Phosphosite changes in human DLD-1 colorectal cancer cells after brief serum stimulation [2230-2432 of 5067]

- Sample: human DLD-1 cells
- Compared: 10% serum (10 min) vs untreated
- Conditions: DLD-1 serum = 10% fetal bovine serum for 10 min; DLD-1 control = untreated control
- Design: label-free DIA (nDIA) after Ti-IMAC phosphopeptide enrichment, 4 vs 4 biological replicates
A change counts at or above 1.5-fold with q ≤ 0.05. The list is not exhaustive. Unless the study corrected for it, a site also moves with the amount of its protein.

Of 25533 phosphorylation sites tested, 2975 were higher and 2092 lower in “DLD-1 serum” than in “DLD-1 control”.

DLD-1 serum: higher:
DDX10 S831 [Q13206]: 4.9-fold, q=2e-05; MRTFB T841 [Q9ULH7]: 4.9-fold, q=0.01; WASHC2A S284 [Q641Q2]: 4.9-fold, q=1e-05; RIF1 S1542 [Q5UIP0]: 4.9-fold, q=6e-06; LTV1 S17 [Q96GA3]: 4.9-fold, q=0.01; OSBPL10 S209 [Q9BXB5]: 4.8-fold, q=0.0003; ARID5B S566 [Q14865]: 4.8-fold, q=0.01; URI1 S372 [O94763]: 4.8-fold, q=6e-05; SHROOM3 S1421 [Q8TF72]: 4.8-fold, q=0.006; AHNAK S5780 [Q09666]: 4.8-fold, q=4e-05; KPNB1 T412 [Q14974]: 4.8-fold, q=0.02; MAPRE1 S155 [Q15691]: 4.8-fold, q=1e-05; PKN2 S29 [Q16513]: 4.8-fold, q=0.03; SHC1 Y427 [P29353]: 4.8-fold, q=0.03.
COBLL1 T1056 [Q53SF7]: 4.8-fold, q=0.0008; NUP107 T64 [P57740]: 4.8-fold, q=0.005; UTP14A S434 [Q9BVJ6]: 4.8-fold, q=0.04; DLC1 S566 [Q96QB1]: 4.8-fold, q=0.03; SOCS6 S311 [O14544]: 4.8-fold, q=7e-05; MTUS1 S199 [Q9ULD2]: 4.8-fold, q=0.004; TENT4B S484 [Q8NDF8]: 4.8-fold, q=0.01; PKP4 S422 [Q99569]: 4.8-fold, q=0.04; TCF20 S1259 [Q9UGU0]: 4.8-fold, q=0.0002; CDC42EP3 S32 [Q9UKI2]: 4.8-fold, q=0.002; SPECC1L S868 [Q69YQ0]: 4.8-fold, q=6e-06; CSTF2 T317 [P33240]: 4.8-fold, q=0.003; RBM6 S746 [P78332]: 4.8-fold, q=0.02; CORO7 S879 [P57737]: 4.7-fold, q=0.03.
SPAG7 S219 [O75391]: 4.7-fold, q=8e-05; KIAA1191 T44 [Q96A73]: 4.7-fold, q=0.02; IRAK1 S110 [P51617]: 4.7-fold, q=0.008; NELFA T297 [Q9H3P2]: 4.7-fold, q=0.02; WASHC2A S288 [Q641Q2]: 4.7-fold, q=0.0001; DCK S11 [P27707]: 4.7-fold, q=0.003; RBM14 S256 [Q96PK6]: 4.7-fold, q=0.001; HNRNPL T63 [P14866]: 4.7-fold, q=0.007; CIC S1648 [Q96RK0]: 4.7-fold, q=2e-06; NUP50 S315 [Q9UKX7]: 4.7-fold, q=0.0002; PUF60 T314 [Q9UHX1]: 4.7-fold, q=6e-06; DEAF1 T171 [O75398]: 4.7-fold, q=5e-05; ARHGAP35 S1150 [Q9NRY4]: 4.7-fold, q=2e-05; RESF1 S914 [Q9HCM1]: 4.7-fold, q=0.0001.
CKAP2L T393 [Q8IYA6]: 4.7-fold, q=0.01; COBL S741 [O75128]: 4.7-fold, q=0.01; FARP2 S446 [O94887]: 4.6-fold, q=0.0009; PPP6R1 S726 [Q9UPN7]: 4.6-fold, q=5e-06; KIF4A S801 [O95239]: 4.6-fold, q=1e-06; PPM1G S527 [O15355]: 4.6-fold, q=0.004; DDA1 Y35 [Q9BW61]: 4.6-fold, q=0.03; UIMC1 S627 [Q96RL1]: 4.6-fold, q=0.002; ZNF652 S197 [Q9Y2D9]: 4.6-fold, q=6e-05; BDP1 S100 [A6H8Y1]: 4.6-fold, q=0.0001; PCM1 S1283 [Q15154]: 4.6-fold, q=0.04; DENND4C S1225 [Q5VZ89]: 4.6-fold, q=2e-06; TACC1 S316 [O75410]: 4.6-fold, q=4e-05; PIK3C2A Y132 [O00443]: 4.6-fold, q=0.006.
KANK2 S540 [Q63ZY3]: 4.6-fold, q=2e-06; ATXN3 S265 [P54252]: 4.6-fold, q=0.02; PUM2 S587 [Q8TB72]: 4.6-fold, q=0.0001; MED26 S470 [O95402]: 4.5-fold, q=0.0003; ZNF687 S1118 [Q8N1G0]: 4.5-fold, q=2e-05; SGO2 S1085 [Q562F6]: 4.5-fold, q=0.0002; TNRC18 S2771 [O15417]: 4.5-fold, q=0.0009; KIF15 S1141 [Q9NS87]: 4.5-fold, q=0.0001; ZFP36L2 S438 [P47974]: 4.5-fold, q=0.007; MINDY1 S103 [Q8N5J2]: 4.5-fold, q=9e-06; TCF20 S1372 [Q9UGU0]: 4.5-fold, q=0.001; TRIO S2459 [O75962]: 4.5-fold, q=0.0008; TRIO S2455 [O75962]: 4.5-fold, q=0.0008; RB1 T625 [P06400]: 4.5-fold, q=0.0003.
RB1 Y790 [P06400]: 4.5-fold, q=0.0002; GAK S780 [O14976]: 4.5-fold, q=0.04; ITPKB S43 [P27987]: 4.5-fold, q=0.002; GAB1 Y659 [Q13480]: 4.5-fold, q=0.0005; GAB2 S480 [Q9UQC2]: 4.5-fold, q=3e-05; TBC1D16 S383 [Q8TBP0]: 4.5-fold, q=0.002; METTL18 S49 [O95568]: 4.5-fold, q=0.03; CALM1 S102 [P0DP23]: 4.4-fold, q=0.04; MELK S336 [Q14680]: 4.4-fold, q=3e-05; GPSM1 S413 [Q86YR5]: 4.4-fold, q=0.003; MAPK7 Y221 [Q13164]: 4.4-fold, q=0.02; MDC1 T1280 [Q14676]: 4.4-fold, q=0.001; ZNF106 S937 [Q9H2Y7]: 4.4-fold, q=4e-05; PPFIBP1 S40 [Q86W92]: 4.4-fold, q=0.003.
NCOA7 S441 [Q8NI08]: 4.4-fold, q=0.02; CCNY S25 [Q8ND76]: 4.4-fold, q=0.02; PHLDB2 S242 [Q86SQ0]: 4.4-fold, q=1e-05; MLF2 S144 [Q15773]: 4.4-fold, q=0.03; CHD6 S1839 [Q8TD26]: 4.4-fold, q=0.03; TICRR S1430 [Q7Z2Z1]: 4.4-fold, q=0.005; KIAA1671 S1757 [Q9BY89]: 4.4-fold, q=0.0001; SHLD3 S133 [Q6ZNX1]: 4.4-fold, q=0.005; HYCC2 S508 [Q8IXS8]: 4.4-fold, q=0.001; ZC3H14 S475 [Q6PJT7]: 4.4-fold, q=0.009; RGPD4 S1271 [Q7Z3J3]: 4.4-fold, q=0.0002; SHTN1 T487 [A0MZ66]: 4.3-fold, q=0.004; ZNF518A S758 [Q6AHZ1]: 4.3-fold, q=0.005; CSPP1 S527 [Q1MSJ5]: 4.3-fold, q=0.0004.
EVI5 S805 [O60447]: 4.3-fold, q=0.0006; UBXN2B S66 [Q14CS0]: 4.3-fold, q=0.005; GMIP T660 [Q9P107]: 4.3-fold, q=3e-05.

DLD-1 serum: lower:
SRRM2 S783 [Q9UQ35]: 2.7-fold, q=0.0003; INCENP Y913 [Q9NQS7]: 2.7-fold, q=0.03; KHNYN S353 and/or S359 [O15037]: 2.7-fold, q=0.006; SIPA1L1 S1087 [O43166]: 2.6-fold, q=0.0003; BCL9L S705 [Q86UU0]: 2.6-fold, q=0.03; MVB12A Y210 [Q96EY5]: 2.6-fold, q=0.03; Mgu S245 [P10746]: 2.6-fold, q=0.05; UHRF2 S667 [Q96PU4]: 2.6-fold, q=0.03; WDR20 S447 [Q8TBZ3]: 2.6-fold, q=0.002; PRAG1 S907 [Q86YV5]: 2.6-fold, q=0.03; ZNF217 S1004 [O75362]: 2.6-fold, q=0.04; SHROOM3 T1481 [Q8TF72]: 2.6-fold, q=0.002; TSC22D4 S165 [Q9Y3Q8]: 2.6-fold, q=7e-05; CFAP97 S497 [Q9P2B7]: 2.6-fold, q=0.006; NAA80 S217 [Q93015]: 2.6-fold, q=7e-05; SIPA1L1 S258 [O43166]: 2.6-fold, q=0.003; MARVELD2 S387 [Q8N4S9]: 2.6-fold, q=0.05; TRIM56 S471 [Q9BRZ2]: 2.6-fold, q=0.03; CSRP1 S81 [P21291]: 2.6-fold, q=0.006; ALS2CL S636 [Q60I27]: 2.6-fold, q=0.01; NADK S64 [O95544]: 2.6-fold, q=0.003; PHLDB1 T516 [Q86UU1]: 2.6-fold, q=0.02; KSR2 T272 and/or T276 [Q6VAB6]: 2.6-fold, q=0.01; NAV2 S1264 [Q8IVL1]: 2.6-fold, q=0.04; AGAP1 S521 [Q9UPQ3]: 2.6-fold, q=0.02.
ARHGAP8 S455 [P85298]: 2.6-fold, q=0.008; FUBP3 S162 [Q96I24]: 2.6-fold, q=0.03; CHAF1A S203 [Q13111]: 2.6-fold, q=0.04; CAD S1823 [P27708]: 2.6-fold, q=0.02; FAM171A1 S460 [Q5VUB5]: 2.6-fold, q=0.01; UBTF S449 [P17480]: 2.6-fold, q=0.05; SNAP29 S77 [O95721]: 2.6-fold, q=0.01; USP34 S487 [Q70CQ2]: 2.6-fold, q=0.03; ARAP1 S207 [Q96P48]: 2.6-fold, q=0.02; PARD3B S710 [Q8TEW8]: 2.6-fold, q=0.05; SPIRE1 S678 [Q08AE8]: 2.6-fold, q=0.04; JPT1 S31 [Q9UK76]: 2.6-fold, q=0.001; SLCO4A1 T27 [Q96BD0]: 2.6-fold, q=0.01; KSR1 S334 [Q8IVT5]: 2.6-fold, q=0.02; TXNRD1 Y163 [Q16881]: 2.6-fold, q=0.03; ARHGAP32 S1058 [A7KAX9]: 2.6-fold, q=0.0006; ZFYVE16 T140 [Q7Z3T8]: 2.6-fold, q=0.01; SRRM1 S549 [Q8IYB3]: 2.6-fold, q=0.02; TRMT1 S625 [Q9NXH9]: 2.5-fold, q=0.002; PPIP5K2 S1006 [O43314]: 2.5-fold, q=0.0001; DAG1 S813 [Q14118]: 2.5-fold, q=0.01; PLIN3 S31 [O60664]: 2.5-fold, q=0.01; TANC1 S1668 [Q9C0D5]: 2.5-fold, q=0.01; MAST3 S134 [O60307]: 2.5-fold, q=0.001; PRR11 S355 [Q96HE9]: 2.5-fold, q=0.001.
ATXN3 S260 [P54252]: 2.5-fold, q=0.01; MAP4K4 S842 [O95819]: 2.5-fold, q=0.02; FOXO3 S7 [O43524]: 2.5-fold, q=0.0004; EIF4ENIF1 T891 [Q9NRA8]: 2.5-fold, q=0.01; CD2AP S380 [Q9Y5K6]: 2.5-fold, q=0.03; STAU2 S486 [Q9NUL3]: 2.5-fold, q=7e-05; ITPRID2 S352 [P28290]: 2.5-fold, q=0.02; IKBKB S4 [O14920]: 2.5-fold, q=0.02; LIMD1 S421 [Q9UGP4]: 2.5-fold, q=0.001; ULK1 S588 [O75385]: 2.5-fold, q=0.04; SEC16A S559 [O15027]: 2.5-fold, q=0.02; MRPS5 S386 [P82675]: 2.5-fold, q=0.05; FAM193B S730 [Q96PV7]: 2.5-fold, q=0.05; TOR1AIP1 S135 [Q5JTV8]: 2.5-fold, q=0.002; RPLP0 S156 [P05388]: 2.5-fold, q=0.03; TFRC S10 [P02786]: 2.5-fold, q=0.03; ARHGEF37 S665 [A1IGU5]: 2.5-fold, q=0.02; PI4KA S260 [P42356]: 2.5-fold, q=0.05; TNKS1BP1 S494 [Q9C0C2]: 2.5-fold, q=0.0002; DNMT3A S105 [Q9Y6K1]: 2.5-fold, q=0.05; C6orf132 Y1158 [Q5T0Z8]: 2.5-fold, q=0.02; MACC1 S34 [Q6ZN28]: 2.5-fold, q=0.0005; GPATCH8 S1081 [Q9UKJ3]: 2.5-fold, q=0.04; CEP135 S1126 [Q66GS9]: 2.5-fold, q=0.04; XPO1 T187 [O14980]: 2.5-fold, q=0.01.
BCAR3 S395 [O75815]: 2.5-fold, q=0.003; MLLT6 S378 [P55198]: 2.5-fold, q=0.01; BCLAF1 Y219 [Q9NYF8]: 2.5-fold, q=0.0003; UBE2O T1222 [Q9C0C9]: 2.5-fold, q=0.05; MAST2 S1364 [Q6P0Q8]: 2.5-fold, q=0.0007; LARP1B S633 [Q659C4]: 2.5-fold, q=0.04; PFAS S893 [O15067]: 2.5-fold, q=0.03; SIK2 S534 [Q9H0K1]: 2.5-fold, q=0.001; SCRIB S1309 [Q14160]: 2.5-fold, q=0.0002; TBC1D1 T652 [Q86TI0]: 2.5-fold, q=0.02; FAM83F S479 [Q8NEG4]: 2.5-fold, q=0.04; CHD8 S553 [Q9HCK8]: 2.5-fold, q=0.009; PDPK1 S25 [O15530]: 2.5-fold, q=0.002; TRIOBP S1955 [Q9H2D6]: 2.5-fold, q=0.0003; PLEKHA4 S563 [Q9H4M7]: 2.5-fold, q=0.05; AHNAK S3416 [Q09666]: 2.5-fold, q=0.04; CRAMP1 S70 [Q96RY5]: 2.5-fold, q=0.03; TNS4 S306 [Q8IZW8]: 2.5-fold, q=0.04; KRT18 S15 [P05783]: 2.4-fold, q=0.01; PAXX S5 [Q9BUH6]: 2.4-fold, q=0.01; PROSER2 S382 [Q86WR7]: 2.4-fold, q=0.05; CAMSAP3 S769 [Q9P1Y5]: 2.4-fold, q=0.03; ARHGEF17 S383 [Q96PE2]: 2.4-fold, q=0.01; LAD1 S480 [O00515]: 2.4-fold, q=0.01; ZNF574 S728 [Q6ZN55]: 2.4-fold, q=0.05.
MNAT1 S279 [P51948]: 2.4-fold, q=0.01; ARID4B T481 [Q4LE39]: 2.4-fold, q=0.03.